Transcription factor SOX-8 (SOX8) in Homo sapiens [P57073]

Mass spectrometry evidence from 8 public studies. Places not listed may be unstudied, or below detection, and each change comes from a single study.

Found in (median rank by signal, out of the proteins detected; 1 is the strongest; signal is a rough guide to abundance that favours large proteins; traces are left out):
- brain — no. 3500 of 6300 (1 study)
- LGG275 astrocytoma cells — no. 3500 of 5300 (1 study)
- HepG2 cells — no. 5100 of 8600 (2 studies, 4400 to 5900)

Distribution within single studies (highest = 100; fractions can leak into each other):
- HCC1599 cells 100, HCC2157 cells 96, MDA-MB-453 cells 72, HCC1937 cells 66, down to SUM185PE cells 53

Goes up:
- immortalized human KM155C25 skeletal muscle satellite cells; differentiation day 1 (24 h) vs proliferating myoblasts (day -1): 1.8x (n=3)
- immortalized human KM155C25 skeletal muscle satellite cells; differentiation day 2 (48 h) vs proliferating myoblasts (day -1): 1.9x (n=3)
- immortalized human KM155C25 skeletal muscle satellite cells; differentiation day 3 (72 h) vs proliferating myoblasts (day -1): 1.7x (n=3)
- immortalized human KM155C25 skeletal muscle satellite cells; differentiation day 4 (96 h) vs proliferating myoblasts (day -1): 1.3x (n=3)

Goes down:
- human HT-29 colorectal adenocarcinoma cells; 50 µM mitragynine (24 h) vs DMSO vehicle: 4.2x (n=5)

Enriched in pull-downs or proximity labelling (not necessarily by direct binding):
- streptavidin pull-downs from human HEK293T cells transiently expressing BirA* fusion proteins; HDAC1-BirA* pull-down vs BirA*-NLS: quantified only in HDAC1 bait (n=3)
- streptavidin pull-downs from human HEK293T cells transiently expressing BirA* fusion proteins; BirA*-CoREST1 pull-down vs BirA*-NLS: quantified only in CoREST1 bait (n=3)
- streptavidin pull-downs from human HEK293T cells transiently expressing BirA* fusion proteins; BirA*-PHF21A pull-down vs BirA*-NLS: quantified only in PHF21A bait (n=3)

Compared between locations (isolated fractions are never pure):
- sorted cells of the IDH1-mutant astrocytoma-derived line LGG275 after growth factor withdrawal; CD44-negative GLAST-negative oligodendrocyte-like cells vs CD44-positive GLAST-positive astrocyte-like cells: 3.7x higher (n=3)

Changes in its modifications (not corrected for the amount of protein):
- S327 phosphorylation (P57073): human cardiac myocytes (HCM) in culture; 10% serum (10 min) vs untreated: 1.6x higher (n=4)
- S327 phosphorylation (P57073): human MIA PaCa-2 cells; 10% serum (10 min) vs untreated: 23x higher (n=4)
- T226 phosphorylation (P57073): human cardiac myocytes (HCM) in culture; 10% serum (10 min) vs untreated: 4.9x lower (n=4)